# amgK N-acetylmuramate/N-acetylglucosamine kinase in Pseudomonas aeruginosa

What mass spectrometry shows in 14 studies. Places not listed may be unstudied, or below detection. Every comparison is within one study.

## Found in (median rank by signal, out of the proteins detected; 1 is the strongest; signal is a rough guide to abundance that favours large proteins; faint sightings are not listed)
- cultured cells (Pseudomonas aeruginosa with Pseudomonas phage phiKZ); no. 780 of 3000 (2 studies, 770 to 790)
- cultured cells; no. 1100 of 2800 (11 studies, middle half 880 to 1200)
- cultured cells (Pseudomonas aeruginosa with Pseudomonas phage WCHPA-P1); no. 1700 of 3400 (1 study)
- intracellular in epithelial cells (Pseudomonas aeruginosa with Homo sapiens); no. 2200 of 4200 (1 study)

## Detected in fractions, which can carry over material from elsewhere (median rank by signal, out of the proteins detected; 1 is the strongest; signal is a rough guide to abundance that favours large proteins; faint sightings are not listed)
- cultured cells, soluble fraction; no. 530 of 2200 (1 study)